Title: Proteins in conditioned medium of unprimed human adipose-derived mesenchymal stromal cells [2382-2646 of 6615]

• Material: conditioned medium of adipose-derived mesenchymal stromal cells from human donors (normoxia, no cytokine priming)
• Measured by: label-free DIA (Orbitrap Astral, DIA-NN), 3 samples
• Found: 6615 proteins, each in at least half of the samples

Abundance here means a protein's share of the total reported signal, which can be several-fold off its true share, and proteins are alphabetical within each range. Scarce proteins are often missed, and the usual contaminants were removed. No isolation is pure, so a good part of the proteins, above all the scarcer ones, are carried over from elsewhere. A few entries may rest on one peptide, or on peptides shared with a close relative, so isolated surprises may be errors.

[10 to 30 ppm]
gene	usual_location
A4GALT	Golgi
ABCF1	cytoplasm and nucleus
ABR	cell projection and dendritic spine
ACADS	mitochondrion
ACIN1	nucleus and nucleoplasm
ACOT9	mitochondrion
ACYP1	
ADAR	cytoplasm and nucleus
AGA	lysosome
AGPS	peroxisome
AKR1E2	cytoplasm
ALPL	cell membrane and extracellular vesicle membrane
ANG	secreted and nucleus
ANKRD17	cytoplasm and nucleus
ANO10	cell membrane
AOC3	cell membrane
APPL1	early endosome membrane and nucleus
ARG1	cytoplasm and cytoplasmic granule
ARHGEF7	cell junction and focal adhesion
ATG3	cytoplasm
ATP5F1E/ATP5F1EP2	mitochondrion
ATP6V0A2	cell membrane and endosome membrane
ATP6V1C1	cytoplasmic vesicle and secretory vesicle
ATXN2L	membrane and cytoplasm
AZGP1	secreted
BAG6	cytoplasm and cytosol
BMP2	secreted
BRIX1	nucleus and nucleolus
CALCOCO2	cytoplasm and perinuclear region
CAMSAP2	cytoplasm and cytoskeleton
CARS2	mitochondrion
CBX5	nucleus and chromosome
CCDC124	cytoplasm and cytoskeleton
CCDC6	cytoplasm and cytoskeleton
CCT6B	cytoplasm
CD2AP	cytoplasm and cytoskeleton
CDC5L	nucleus and cytoplasm
CDH24	cell membrane
CDH6	cell membrane
CDK6	cytoplasm and nucleus
CHD4	nucleus and cytoplasm
CHMP1A	cytoplasm and endosome membrane
CHMP3	cytoplasm and cytosol
CHMP4B	cytoplasm and cytosol
CHRD	secreted
CHRDL1	secreted
CIAO2A	cytoplasm
CKAP5	cytoplasm and cytoskeleton
CLINT1	cytoplasm and perinuclear region
CLIP2	cytoplasm and cytoskeleton
CLPTM1	membrane
CNOT3	cytoplasm and nucleus
CNPY3	endoplasmic reticulum
COL10A1	secreted and extracellular space
COL4A5	secreted and extracellular space
COPS8	cytoplasm and nucleus
CPSF7	nucleus and cytoplasm
CSNK1A1	cytoplasm and cytoskeleton
CSNK2B	nucleus
CSTF2T	nucleus
CUL3	nucleus and Golgi
DCTN3	cytoplasm and cytoskeleton
DDI2	cytoplasm and cytosol
DDRGK1	endoplasmic reticulum
DDX19A	cytoplasm and nucleus
DDX21	nucleus and nucleolus
DDX49	nucleus and nucleolus
DERA	cytoplasm and cytoplasmic granule
DFFA	cytoplasm
DNAJC13	early endosome and early endosome membrane
DOCK7	cell projection and axon
DTD1	nucleus and cytoplasm
DYNC1LI2	cytoplasm and cytoskeleton
ECPAS	endoplasmic reticulum and endosome
EIF2AK2	cytoplasm and nucleus
EIF2B5	cytoplasm and cytosol
EMG1	nucleus and nucleolus
ERLIN2	endoplasmic reticulum
EXOC2	midbody and midbody ring
EXOSC7	nucleus and nucleolus
FAM98A	
FDXR	mitochondrion
FLOT2	cell membrane and membrane
FN3KRP	
FUBP3	nucleus
GALC	lysosome
GALNS	lysosome
GFPT2	
GJA1	cell membrane and cell junction
GLB1L	secreted
GLS	mitochondrion and cytoplasm
GMPPB	cytoplasm
GNAQ	cell membrane and Golgi
GOSR2	Golgi and endoplasmic reticulum
GRHPR	
GSTM1	cytoplasm
GUK1	photoreceptor inner segment and cytoplasm
GXYLT1	membrane
HACD3	endoplasmic reticulum
HERC4	cytoplasm and cytosol
HIF1AN	nucleus and cytoplasm
HIKESHI	cytoplasm and cytosol
HK2	mitochondrion and cytoplasm
HM13	endoplasmic reticulum and membrane
HS3ST2	Golgi
IGF2BP3	nucleus and cytoplasm
IL11	secreted
IMPA2	cytoplasm
ITGA1	membrane
JAM3	cell membrane and cell junction
JMJD6	nucleus and nucleoplasm
KDM1A	nucleus and chromosome
KIF13A	cytoplasm and cytoskeleton
KIF2A	cytoplasm and cytoskeleton
KYAT3	
LACTB2	mitochondrion
LBR	nucleus and endoplasmic reticulum
LETM1	mitochondrion
LGALS7	cytoplasm and nucleus
LIMS1	cell junction and focal adhesion
LIN7C	cell membrane and basolateral cell membrane
LNPEP	cell membrane and secreted
LRBA	cell membrane and endoplasmic reticulum
LRRC40	
LRRFIP1	nucleus and cytoplasm
LSAMP	cell membrane
LYN	cell membrane and nucleus
MAGOH	nucleus and cytoplasm
MAK16	nucleus and nucleolus
MAN2B1	lysosome
MAN2B2	secreted
MAP2K2	cytoplasm and membrane
MAPRE3	cytoplasm and cytoskeleton
MCCC2	mitochondrion
MGAT5	Golgi and secreted
MLEC	endoplasmic reticulum
MRPL39	mitochondrion
MRPS15	mitochondrion
MRTO4	nucleus and nucleolus
MTA2	nucleus
MTCH1	mitochondrion
MTHFD1L	mitochondrion
NCOA5	nucleus
NCSTN	membrane and cytoplasmic vesicle membrane
NDUFA5	mitochondrion
NEXN	cytoplasm and cytoskeleton
NIT1	mitochondrion and cytoplasm
NMT1	cytoplasm and cytosol
NOC3L	nucleus and nucleolus
NOTCH2	cell membrane and nucleus
NPLOC4	cytoplasm and cytosol
NPTX1	secreted and cytoplasmic vesicle
NUP155	nucleus and nuclear pore complex
NUP43	chromosome and centromere
PCBP3	cytoplasm
PCK2	mitochondrion
PCSK9	cytoplasm and secreted
PDCD4	nucleus and cytoplasm
PDE6D	cytoplasm and cytosol
PDXDC1	
PEF1	cytoplasm and endoplasmic reticulum
PFKM	cytoplasm
PIR	nucleus and cytoplasm
PLPBP	
PLPP3	cell membrane and basolateral cell membrane
PLRG1	nucleus
PMVK	cytoplasm and cytosol
POGLUT2	endoplasmic reticulum
POLR1C	nucleus and nucleolus
POMC	secreted
PPAN	nucleus and nucleolus
PPIL3	
PPM1B	cytoplasm and cytosol
PPP1CC	cytoplasm and nucleus
PPP1R18	cytoplasm and cytoskeleton
PRELP	secreted and extracellular space
PRKG1	cytoplasm
PRPF31	nucleus and cajal body
PRPF40A	nucleus
PSG3	secreted
PTBP2	nucleus
PTGR3	peroxisome
PTP4A2	cell membrane and early endosome
PTPRJ	cell membrane and cell projection
PTRH2	mitochondrion
PWP1	nucleus and nucleolus
PXN	cytoplasm and cytoskeleton
RAB32	mitochondrion and cytoplasmic vesicle
RAB34	cytoplasm and Golgi
RAD50	nucleus and chromosome
RAE1	cytoplasm and nucleus
RBM4	nucleus and nucleolus
RELA	nucleus and cytoplasm
RFTN1	cell membrane and cytoplasm
RHEB	endomembrane system and lysosome
RIC8A	cytoplasm and cell cortex
RING1	nucleus
RMDN3	mitochondrion and cytoplasm
RP2	cell membrane and cell projection
RPA1	nucleus and pml body
RPA2	nucleus and pml body
RRAS2	cell membrane and Golgi
RRP15	
S100A8	secreted and cytoplasm
SACS	cytoplasm
SART3	nucleus and nucleoplasm
SCG5	secreted
SCUBE3	secreted and cell surface
SCYL1	cytoplasm and cytoskeleton
SEC24A	cytoplasmic vesicle and copii-coated vesicle membrane
SF3B5	nucleus
SGCD	cell membrane and sarcolemma
SKIC8	nucleus and cytoplasm
SLC16A1	cell membrane and basolateral cell membrane
SLC7A5	apical cell membrane and cell membrane
SMARCE1	nucleus
SNX2	early endosome membrane and cell projection
SNX5	endosome and early endosome
SPAG9	cytoplasm and perinuclear region
SRSF5	nucleus
STAG1	nucleus and chromosome
STAM2	cytoplasm and early endosome membrane
STAT3	cytoplasm and nucleus
STK38	nucleus and cytoplasm
STRN	cytoplasm and membrane
STT3B	endoplasmic reticulum
STX12	endosome membrane and Golgi
STX7	early endosome membrane
SUCLA2	mitochondrion
SULF2	endoplasmic reticulum and Golgi
TBC1D15	cytoplasm
TLL1	secreted
TM9SF3	membrane
TMED4	endoplasmic reticulum
TMEM33	endoplasmic reticulum and melanosome
TOMM20	mitochondrion
TOMM40	mitochondrion
TOMM70	mitochondrion
TOR1A	endoplasmic reticulum and nucleus
TP53BP1	nucleus and chromosome
TRAPPC4	postsynaptic cell membrane and Golgi
TRHDE	membrane
TRIP10	cytoplasm and cytoskeleton
TRIP13	
TRMT5	mitochondrion and nucleus
TRNT1	mitochondrion and cytoplasm
UBE2A	late endosome and lysosome
UBE2D4/UBE2D1	
UBE2Z	cytoplasm and nucleus
UBE3A	cytoplasm and nucleus
UBQLN2	cytoplasm and nucleus
USP24	
VAC14	endosome membrane and microsome membrane
VAPB	endoplasmic reticulum
VPS26B	cytoplasm and membrane
VWA1	secreted and extracellular space
WASHC4	early endosome
WASL	cytoplasm and cytoskeleton
WDR11	cytoplasm and cytoskeleton
WDR43	nucleus and nucleolus
WDR44	cytoplasm and cytosol
WDR82	nucleus and chromosome
XPO5	nucleus and cytoplasm
YTHDF2	cytoplasm and cytosol
ZMPSTE24	endoplasmic reticulum and nucleus